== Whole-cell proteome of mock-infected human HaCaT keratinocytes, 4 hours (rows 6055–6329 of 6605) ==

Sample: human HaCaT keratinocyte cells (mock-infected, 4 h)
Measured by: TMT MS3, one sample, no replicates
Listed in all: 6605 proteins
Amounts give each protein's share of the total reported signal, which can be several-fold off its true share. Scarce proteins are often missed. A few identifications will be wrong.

MAP2K6 (Dual specificity mitogen-activated protein kinase kinase 6) [P52564]: 15 ppm; CD99L2 (CD99 antigen-like protein 2) [Q8TCZ2]: 15 ppm; WDFY1 (WD repeat and FYVE domain-containing protein 1) [Q8IWB7]: 15 ppm; WDR6 (tRNA (34-2'-O)-methyltransferase regulator WDR6) [Q9NNW5]: 15 ppm; GALNT4 (Polypeptide N-acetylgalactosaminyltransferase 4) [Q8N4A0]: 15 ppm; CDK11A (Cyclin-dependent kinase 11A) [Q9UQ88]: 15 ppm; HYPK (Huntingtin-interacting protein K) [Q9NX55]: 15 ppm; KATNAL1 (Katanin p60 ATPase-containing subunit A-like 1) [Q9BW62]: 15 ppm; USP31 (Ubiquitin carboxyl-terminal hydrolase 31) [Q70CQ4]: 15 ppm.
CISD3 (CDGSH iron-sulfur domain-containing protein 3, mitochondrial) [P0C7P0]: 15 ppm; MITD1 (MIT domain-containing protein 1) [Q8WV92]: 15 ppm; SCARB1 (Scavenger receptor class B member 1) [Q8WTV0]: 15 ppm; PGAP4 (GPI-N-acetylgalactosamine transferase PGAP4) [Q9BRR3]: 15 ppm; ATXN7 (Ataxin-7) [O15265]: 15 ppm; TNFRSF12A (Tumor necrosis factor receptor superfamily member 12A) [Q9NP84]: 15 ppm; KIAA0586 (Protein TALPID3) [Q9BVV6]: 15 ppm; TEFM (Transcription elongation factor, mitochondrial) [Q96QE5]: 15 ppm; MON1B (Vacuolar fusion protein MON1 homolog B) [Q7L1V2]: 15 ppm.
MAN1B1 (Endoplasmic reticulum mannosyl-oligosaccharide 1,2-alpha-mannosidase) [Q9UKM7]: 15 ppm; RAB27B (Ras-related protein Rab-27B) [O00194]: 15 ppm; NAA20 (N-alpha-acetyltransferase 20) [P61599]: 15 ppm; NEK1 (Serine/threonine-protein kinase Nek1) [Q96PY6]: 15 ppm; TYK2 (Non-receptor tyrosine-protein kinase TYK2) [P29597]: 15 ppm; COQ7 (NADPH-dependent 3-demethoxyubiquinone 3-hydroxylase, mitochondrial) [Q99807]: 15 ppm; SVBP (Small vasohibin-binding protein) [Q8N300]: 15 ppm; BCKDK (Branched-chain alpha-ketoacid dehydrogenase kinase) [O14874]: 15 ppm; FLCN (Folliculin) [Q8NFG4]: 15 ppm.
EEIG1 (Early estrogen-induced gene 1 protein) [Q5T9C2]: 15 ppm; APPL1 (DCC-interacting protein 13-alpha) [Q9UKG1]: 15 ppm; MYLK (Myosin light chain kinase, smooth muscle) [Q15746]: 15 ppm; AMBRA1 (Activating molecule in BECN1-regulated autophagy protein 1) [Q9C0C7]: 15 ppm; RPL37 (Large ribosomal subunit protein eL37) [P61927]: 15 ppm; FOSL2 (Fos-related antigen 2) [P15408]: 15 ppm; MTG2 (Mitochondrial ribosome-associated GTPase 2) [Q9H4K7]: 15 ppm; CENPT (Centromere protein T) [Q96BT3]: 15 ppm; D2HGDH (D-2-hydroxyglutarate dehydrogenase, mitochondrial) [Q8N465]: 15 ppm.
TOB1 (Protein Tob1) [P50616]: 15 ppm; TRIM65 (E3 ubiquitin-protein ligase TRIM65) [Q6PJ69]: 15 ppm; POLR1H (DNA-directed RNA polymerase I subunit RPA12) [Q9P1U0]: 15 ppm; MUC19 (Mucin-19) [Q7Z5P9]: 15 ppm; ASAP3 (Arf-GAP with SH3 domain, ANK repeat and PH domain-containing protein 3) [Q8TDY4]: 15 ppm; RBFA (Putative ribosome-binding factor A, mitochondrial) [Q8N0V3]: 15 ppm; GFER (FAD-linked sulfhydryl oxidase ALR) [P55789]: 15 ppm; CEBPG (CCAAT/enhancer-binding protein gamma) [P53567]: 15 ppm; GABPB2 (GA-binding protein subunit beta-2) [Q8TAK5]: 15 ppm.
SH2B1 (SH2B adapter protein 1) [Q9NRF2]: 15 ppm; ASF1B (Histone chaperone ASF1B) [Q9NVP2]: 15 ppm; RABIF (Guanine nucleotide exchange factor MSS4) [P47224]: 15 ppm; CLIC3 (Chloride intracellular channel protein 3) [O95833]: 15 ppm; PPP1R11 (E3 ubiquitin-protein ligase PPP1R11) [O60927]: 15 ppm; ATF1 (Cyclic AMP-dependent transcription factor ATF-1) [P18846]: 15 ppm; XYLB (Xylulose kinase) [O75191]: 15 ppm; GDPD3 (Lysophospholipase D GDPD3) [Q7L5L3]: 15 ppm; TMEM87B (Transmembrane protein 87B) [Q96K49]: 15 ppm.
RNF5 (E3 ubiquitin-protein ligase RNF5) [Q99942]: 15 ppm; ORC4 (Origin recognition complex subunit 4) [O43929]: 15 ppm; ZNF692 (Zinc finger protein 692) [Q9BU19]: 15 ppm; CLDN7 (Claudin-7) [O95471]: 15 ppm; PTS (6-pyruvoyl tetrahydrobiopterin synthase) [Q03393]: 15 ppm; TIMM17A (Mitochondrial import inner membrane translocase subunit Tim17-A) [Q99595]: 15 ppm; ATXN1L (Ataxin-1-like) [P0C7T5]: 15 ppm; UGGT2 (UDP-glucose:glycoprotein glucosyltransferase 2) [Q9NYU1]: 15 ppm; PIGO (GPI ethanolamine phosphate transferase 3, catalytic subunit) [Q8TEQ8]: 15 ppm.
HMCN1 (Hemicentin-1) [Q96RW7]: 15 ppm; ADAM8 (Disintegrin and metalloproteinase domain-containing protein 8) [P78325]: 15 ppm; ARAP3 (Arf-GAP with Rho-GAP domain, ANK repeat and PH domain-containing protein 3) [Q8WWN8]: 15 ppm; USP32 (Ubiquitin carboxyl-terminal hydrolase 32) [Q8NFA0]: 15 ppm; ACAD8 (Isobutyryl-CoA dehydrogenase, mitochondrial) [Q9UKU7]: 15 ppm; NEURL4 (Neuralized-like protein 4) [Q96JN8]: 15 ppm; CPNE8 (Copine-8) [Q86YQ8]: 15 ppm; SCAPER (S phase cyclin A-associated protein in the endoplasmic reticulum) [Q9BY12]: 15 ppm; NTAQ1 (Protein N-terminal glutamine amidohydrolase) [Q96HA8]: 15 ppm.
LIAS (Lipoyl synthase, mitochondrial) [O43766]: 15 ppm; DERPC (Decreased expression in renal and prostate cancer protein) [P0CG12]: 15 ppm; NCBP2AS2 (Protein NCBP2AS2) [Q69YL0]: 15 ppm; PITPNM1 (Membrane-associated phosphatidylinositol transfer protein 1) [O00562]: 15 ppm; SMYD2 (N-lysine methyltransferase SMYD2) [Q9NRG4]: 15 ppm; CHURC1 (Protein Churchill) [Q8WUH1]: 15 ppm; CAMKK1 (Calcium/calmodulin-dependent protein kinase kinase 1) [Q8N5S9]: 15 ppm; TRIM44 (Tripartite motif-containing protein 44) [Q96DX7]: 15 ppm; WDR54 (WD repeat-containing protein 54) [Q9H977]: 15 ppm.
MAK16 (Protein MAK16 homolog) [Q9BXY0]: 15 ppm; LRRC14 (Leucine-rich repeat-containing protein 14) [Q15048]: 15 ppm; SIKE1 (Suppressor of IKBKE 1) [Q9BRV8]: 15 ppm; GID8 (Glucose-induced degradation protein 8 homolog) [Q9NWU2]: 15 ppm; SETD7 (Histone-lysine N-methyltransferase SETD7) [Q8WTS6]: 15 ppm; AHDC1 (Transcription factor Gibbin) [Q5TGY3]: 15 ppm; C1orf174 (UPF0688 protein C1orf174) [Q8IYL3]: 14 ppm; ZDHHC17 (Palmitoyltransferase ZDHHC17) [Q8IUH5]: 14 ppm; PHACTR2 (Phosphatase and actin regulator 2) [O75167]: 14 ppm.
USP6NL (USP6 N-terminal-like protein) [Q92738]: 14 ppm; IFT22 (Intraflagellar transport protein 22 homolog) [Q9H7X7]: 14 ppm; GZF1 (GDNF-inducible zinc finger protein 1) [Q9H116]: 14 ppm; EEF2KMT (Protein-lysine N-methyltransferase EEF2KMT) [Q96G04]: 14 ppm; MED20 (Mediator of RNA polymerase II transcription subunit 20) [Q9H944]: 14 ppm; VIM (Vimentin) [P08670]: 14 ppm; CNKSR1 (Connector enhancer of kinase suppressor of ras 1) [Q969H4]: 14 ppm; PBX1 (Pre-B-cell leukemia transcription factor 1) [P40424]: 14 ppm; POLG (DNA polymerase subunit gamma-1) [P54098]: 14 ppm.
VMA22 (Vacuolar ATPase assembly protein VMA22) [Q96NT0]: 14 ppm; SLC25A16 (Solute carrier family 25 member 16) [P16260]: 14 ppm; LUZP2 (Leucine zipper protein 2) [Q86TE4]: 14 ppm; EI24 (Etoposide-induced protein 2.4 homolog) [O14681]: 14 ppm; NEB (Nebulin) [P20929]: 14 ppm; GTF2H5 (General transcription factor IIH subunit 5) [Q6ZYL4]: 14 ppm; PANK2 (Pantothenate kinase 2, mitochondrial) [Q9BZ23]: 14 ppm; GTF3C6 (General transcription factor 3C polypeptide 6) [Q969F1]: 14 ppm; EFCAB7 (EF-hand calcium-binding domain-containing protein 7) [A8K855]: 14 ppm.
EPHA1 (Ephrin type-A receptor 1) [P21709]: 14 ppm; VAMP7 (Vesicle-associated membrane protein 7) [P51809]: 14 ppm; PAN3 (PAN2-PAN3 deadenylation complex subunit PAN3) [Q58A45]: 14 ppm; RER1 (Protein RER1) [O15258]: 14 ppm; PRR9 (Proline-rich protein 9) [Q5T870]: 14 ppm; ZNF131 (Zinc finger protein 131) [P52739]: 14 ppm; FAM53B (Protein FAM53B) [Q14153]: 14 ppm; SH3YL1 (SH3 domain-containing YSC84-like protein 1) [Q96HL8]: 14 ppm; DHX40 (Probable ATP-dependent RNA helicase DHX40) [Q8IX18]: 14 ppm.
HS2ST1 (Heparan sulfate 2-O-sulfotransferase 1) [Q7LGA3]: 14 ppm; FANCG (Fanconi anemia group G protein) [O15287]: 14 ppm; PARL (Presenilin-associated rhomboid-like protein, mitochondrial) [Q9H300]: 14 ppm; TMOD2 (Tropomodulin-2) [Q9NZR1]: 14 ppm; EPHB4 (Ephrin type-B receptor 4) [P54760]: 14 ppm; KRAS (GTPase KRas) [P01116]: 14 ppm; DSE (Dermatan-sulfate epimerase) [Q9UL01]: 14 ppm; MCRIP2 (MAPK regulated corepressor interacting protein 2) [Q9BUT9]: 14 ppm; ZNF414 (Zinc finger protein 414) [Q96IQ9]: 14 ppm.
PDXP (Chronophin) [Q96GD0]: 14 ppm; CNOT6 (CCR4-NOT transcription complex subunit 6) [Q9ULM6]: 14 ppm; PLEKHF1 (Pleckstrin homology domain-containing family F member 1) [Q96S99]: 14 ppm; VPS37C (Vacuolar protein sorting-associated protein 37C) [A5D8V6]: 14 ppm; CLUAP1 (Clusterin-associated protein 1) [Q96AJ1]: 14 ppm; SNX14 (Sorting nexin-14) [Q9Y5W7]: 14 ppm; ANAPC13 (Anaphase-promoting complex subunit 13) [Q9BS18]: 14 ppm; USP38 (Ubiquitin carboxyl-terminal hydrolase 38) [Q8NB14]: 14 ppm; GATD1 (Glutamine amidotransferase-like class 1 domain-containing protein 1) [Q8NB37]: 14 ppm.
SLC35A1 (CMP-sialic acid transporter) [P78382]: 14 ppm; ITGB1BP1 (Integrin beta-1-binding protein 1) [O14713]: 14 ppm; RHOB (Rho-related GTP-binding protein RhoB) [P62745]: 14 ppm; MICAL1 ([F-actin]-monooxygenase MICAL1) [Q8TDZ2]: 14 ppm; ABHD17B (Alpha/beta hydrolase domain-containing protein 17B) [Q5VST6]: 14 ppm; PTBP2 (Polypyrimidine tract-binding protein 2) [Q9UKA9]: 14 ppm; SPATA20 (Spermatogenesis-associated protein 20) [Q8TB22]: 14 ppm; TCEA2 (Transcription elongation factor A protein 2) [Q15560]: 14 ppm; LDB1 (LIM domain-binding protein 1) [Q86U70]: 14 ppm.
UBA7 (Ubiquitin-like modifier-activating enzyme 7) [P41226]: 14 ppm; RNF185 (E3 ubiquitin-protein ligase RNF185) [Q96GF1]: 14 ppm; HCK (Tyrosine-protein kinase HCK) [P08631]: 14 ppm; SAMD1 (Sterile alpha motif domain-containing protein 1) [Q6SPF0]: 14 ppm; SNX11 (Sorting nexin-11) [Q9Y5W9]: 14 ppm; TSC22D2 (TSC22 domain family protein 2) [O75157]: 14 ppm; PRKCA (Protein kinase C alpha type) [P17252]: 14 ppm; MAZ (Myc-associated zinc finger protein) [P56270]: 14 ppm; SLC33A1 (Acetyl-coenzyme A transporter 1) [O00400]: 14 ppm.
NBEAL2 (Neurobeachin-like protein 2) [Q6ZNJ1]: 14 ppm; ZC3H12A (Endoribonuclease ZC3H12A) [Q5D1E8]: 14 ppm; INPP4A (Inositol polyphosphate-4-phosphatase type I A) [Q96PE3]: 14 ppm; HSDL1 (Inactive hydroxysteroid dehydrogenase-like protein 1) [Q3SXM5]: 14 ppm; ARHGAP19 (Rho GTPase-activating protein 19) [Q14CB8]: 14 ppm; IGSF8 (Immunoglobulin superfamily member 8) [Q969P0]: 14 ppm; GALNT10 (Polypeptide N-acetylgalactosaminyltransferase 10) [Q86SR1]: 14 ppm; FIRRM (FIGNL1-interacting regulator of recombination and mitosis) [Q9NSG2]: 14 ppm; SHB (SH2 domain-containing adapter protein B) [Q15464]: 14 ppm.
TMUB1 (Transmembrane and ubiquitin-like domain-containing protein 1) [Q9BVT8]: 14 ppm; SKP2 (S-phase kinase-associated protein 2) [Q13309]: 14 ppm; GCNT1 (Beta-1,3-galactosyl-O-glycosyl-glycoprotein beta-1,6-N-acetylglucosaminyltransferase) [Q02742]: 14 ppm; CHAC2 (Glutathione-specific gamma-glutamylcyclotransferase 2) [Q8WUX2]: 14 ppm; UVRAG (UV radiation resistance-associated gene protein) [Q9P2Y5]: 14 ppm; PIGN (GPI ethanolamine phosphate transferase 1) [O95427]: 14 ppm; CLIC6 (Chloride intracellular channel protein 6) [Q96NY7]: 14 ppm; BRWD1 (Bromodomain and WD repeat-containing protein 1) [Q9NSI6]: 13 ppm; PIP4K2A (Phosphatidylinositol 5-phosphate 4-kinase type-2 alpha) [P48426]: 13 ppm.
SLC15A4 (Solute carrier family 15 member 4) [Q8N697]: 13 ppm; PTOV1 (Prostate tumor-overexpressed gene 1 protein) [Q86YD1]: 13 ppm; C7orf25 (UPF0415 protein C7orf25) [Q9BPX7]: 13 ppm; PTPN18 (Tyrosine-protein phosphatase non-receptor type 18) [Q99952]: 13 ppm; B3GALNT2 (UDP-GalNAc:beta-1,3-N-acetylgalactosaminyltransferase 2) [Q8NCR0]: 13 ppm; TNIP1 (TNFAIP3-interacting protein 1) [Q15025]: 13 ppm; BRI3BP (BRI3-binding protein) [Q8WY22]: 13 ppm; MND1 (Meiotic nuclear division protein 1 homolog) [Q9BWT6]: 13 ppm; PDZK1 (Na(+)/H(+) exchange regulatory cofactor NHE-RF3) [Q5T2W1]: 13 ppm.
CNPY4 (Protein canopy homolog 4) [Q8N129]: 13 ppm; OXNAD1 (Oxidoreductase NAD-binding domain-containing protein 1) [Q96HP4]: 13 ppm; CSNK1D (Casein kinase I isoform delta) [P48730]: 13 ppm; NDUFAF3 (NADH dehydrogenase [ubiquinone] 1 alpha subcomplex assembly factor 3) [Q9BU61]: 13 ppm; COX20 (Cytochrome c oxidase assembly protein COX20, mitochondrial) [Q5RI15]: 13 ppm; CYTH2 (Cytohesin-2) [Q99418]: 13 ppm; DMAC1 (Distal membrane-arm assembly complex protein 1) [Q96GE9]: 13 ppm; DDX43 (Probable ATP-dependent RNA helicase DDX43) [Q9NXZ2]: 13 ppm; SERINC1 (Serine incorporator 1) [Q9NRX5]: 13 ppm.
NR2C2AP (Nuclear receptor 2C2-associated protein) [Q86WQ0]: 13 ppm; DIP2A (Disco-interacting protein 2 homolog A) [Q14689]: 13 ppm; NXT2 (NTF2-related export protein 2) [Q9NPJ8]: 13 ppm; ELP6 (Elongator complex protein 6) [Q0PNE2]: 13 ppm; CYP1B1 (Cytochrome P450 1B1) [Q16678]: 13 ppm; RAP2C (Ras-related protein Rap-2c) [Q9Y3L5]: 13 ppm; NRBF2 (Nuclear receptor-binding factor 2) [Q96F24]: 13 ppm; RFT1 (Man(5)GlcNAc(2)-PP-dolichol translocation protein RFT1) [Q96AA3]: 13 ppm; PHYH (Phytanoyl-CoA dioxygenase, peroxisomal) [O14832]: 13 ppm.
RNF181 (E3 ubiquitin-protein ligase RNF181) [Q9P0P0]: 13 ppm; MBOAT2 (Membrane-bound glycerophospholipid O-acyltransferase 2) [Q6ZWT7]: 13 ppm; SUFU (Suppressor of fused homolog) [Q9UMX1]: 13 ppm; FRZB (Secreted frizzled-related protein 3) [Q92765]: 13 ppm; GM2A (Ganglioside GM2 activator) [P17900]: 13 ppm; NHEJ1 (Non-homologous end-joining factor 1) [Q9H9Q4]: 13 ppm; ZFYVE27 (Protrudin) [Q5T4F4]: 13 ppm; MIB2 (E3 ubiquitin-protein ligase MIB2) [Q96AX9]: 13 ppm; TCF12 (Transcription factor 12) [Q99081]: 13 ppm.
DHX34 (Probable ATP-dependent RNA helicase DHX34) [Q14147]: 13 ppm; SNAPC2 (snRNA-activating protein complex subunit 2) [Q13487]: 13 ppm; UXT (Protein UXT) [Q9UBK9]: 13 ppm; JTB (Protein JTB) [O76095]: 13 ppm; BCAS4 (Breast carcinoma-amplified sequence 4) [Q8TDM0]: 13 ppm; TRADD (Tumor necrosis factor receptor type 1-associated DEATH domain protein) [Q15628]: 13 ppm; COQ8A (Atypical kinase COQ8A, mitochondrial) [Q8NI60]: 13 ppm; PROSER1 (Proline and serine-rich protein 1) [Q86XN7]: 12 ppm; BCLAF3 (BCLAF1 and THRAP3 family member 3) [A2AJT9]: 12 ppm.
GPRC5A (Retinoic acid-induced protein 3) [Q8NFJ5]: 12 ppm; MYH3 (Myosin-3) [P11055]: 12 ppm; COQ6 (Ubiquinone biosynthesis monooxygenase COQ6, mitochondrial) [Q9Y2Z9]: 12 ppm; CIAO2A (Cytosolic iron-sulfur assembly component 2A) [Q9H5X1]: 12 ppm; CHST3 (Carbohydrate sulfotransferase 3) [Q7LGC8]: 12 ppm; HTRA2 (Serine protease HTRA2, mitochondrial) [O43464]: 12 ppm; RILPL1 (RILP-like protein 1) [Q5EBL4]: 12 ppm; ARHGAP27 (Rho GTPase-activating protein 27) [Q6ZUM4]: 12 ppm; RBPMS (RNA-binding protein with multiple splicing) [Q93062]: 12 ppm.
P3H1 (Prolyl 3-hydroxylase 1) [Q32P28]: 12 ppm; PLXDC2 (Plexin domain-containing protein 2) [Q6UX71]: 12 ppm; PRKAB1 (5'-AMP-activated protein kinase subunit beta-1) [Q9Y478]: 12 ppm; TYW5 (tRNA wybutosine-synthesizing protein 5) [A2RUC4]: 12 ppm; TOMM20 (Mitochondrial import receptor subunit TOM20 homolog) [Q15388]: 12 ppm; SULT1A3 (Sulfotransferase 1A3) [P0DMM9]: 12 ppm; PGGT1B (Geranylgeranyl transferase type-1 subunit beta) [P53609]: 12 ppm; FANCA (Fanconi anemia group A protein) [O15360]: 12 ppm; CXXC5 (CXXC-type zinc finger protein 5) [Q7LFL8]: 12 ppm.
SMAD1 (Mothers against decapentaplegic homolog 1) [Q15797]: 12 ppm; ARL15 (ADP-ribosylation factor-like protein 15) [Q9NXU5]: 12 ppm; IQSEC2 (IQ motif and SEC7 domain-containing protein 2) [Q5JU85]: 12 ppm; THTPA (Thiamine-triphosphatase) [Q9BU02]: 12 ppm; C15orf40 (UPF0235 protein C15orf40) [Q8WUR7]: 12 ppm; FYB1 (FYN-binding protein 1) [O15117]: 12 ppm; JADE2 (E3 ubiquitin-protein ligase Jade-2) [Q9NQC1]: 12 ppm; PPM1H (Protein phosphatase 1H) [Q9ULR3]: 12 ppm; TENT2 (Poly(A) RNA polymerase GLD2) [Q6PIY7]: 12 ppm.
IP6K1 (Inositol hexakisphosphate kinase 1) [Q92551]: 12 ppm; PPP1R12B (Protein phosphatase 1 regulatory subunit 12B) [O60237]: 12 ppm; DMAC2 (Distal membrane-arm assembly complex protein 2) [Q9NW81]: 12 ppm; TOR2A (Torsin-2A) [Q5JU69]: 12 ppm; NXT1 (NTF2-related export protein 1) [Q9UKK6]: 12 ppm; VPS26C (Vacuolar protein sorting-associated protein 26C) [O14972]: 12 ppm; GRN (Progranulin) [P28799]: 12 ppm; PNKD (Probable thioesterase PNKD) [Q8N490]: 12 ppm; TTL (Tubulin--tyrosine ligase) [Q8NG68]: 12 ppm.
COL18A1 (Collagen alpha-1(XVIII) chain) [P39060]: 12 ppm; PTPRE (Receptor-type tyrosine-protein phosphatase epsilon) [P23469]: 12 ppm; JUN (Transcription factor Jun) [P05412]: 12 ppm; KCTD1 (BTB/POZ domain-containing protein KCTD1) [Q719H9]: 12 ppm; PAX9 (Paired box protein Pax-9) [P55771]: 12 ppm; TMEM223 (Transmembrane protein 223) [A0PJW6]: 12 ppm; CRTC1 (CREB-regulated transcription coactivator 1) [Q6UUV9]: 12 ppm; GLCCI1 (Glucocorticoid-induced transcript 1 protein) [Q86VQ1]: 12 ppm; TDP2 (Tyrosyl-DNA phosphodiesterase 2) [O95551]: 12 ppm.
CIR1 (Corepressor interacting with RBPJ 1) [Q86X95]: 12 ppm; MXRA5 (Matrix-remodeling-associated protein 5) [Q9NR99]: 12 ppm; HEMK2 (Methyltransferase HEMK2) [Q9Y5N5]: 12 ppm; XPA (DNA repair protein complementing XP-A cells) [P23025]: 12 ppm; PRMT9 (Protein arginine N-methyltransferase 9) [Q6P2P2]: 12 ppm; NCOA6 (Nuclear receptor coactivator 6) [Q14686]: 12 ppm; CHSY1 (Chondroitin sulfate synthase 1) [Q86X52]: 12 ppm; TREX1 (Three-prime repair exonuclease 1) [Q9NSU2]: 12 ppm; CRIM1 (Cysteine-rich motor neuron 1 protein) [Q9NZV1]: 12 ppm.
FCF1 (rRNA-processing protein FCF1 homolog) [Q9Y324]: 12 ppm; ZNF503 (Zinc finger protein 503) [Q96F45]: 12 ppm; KLRG2 (Killer cell lectin-like receptor subfamily G member 2) [A4D1S0]: 12 ppm; MTCL1 (Microtubule cross-linking factor 1) [Q9Y4B5]: 12 ppm; AAMDC (Mth938 domain-containing protein) [Q9H7C9]: 12 ppm.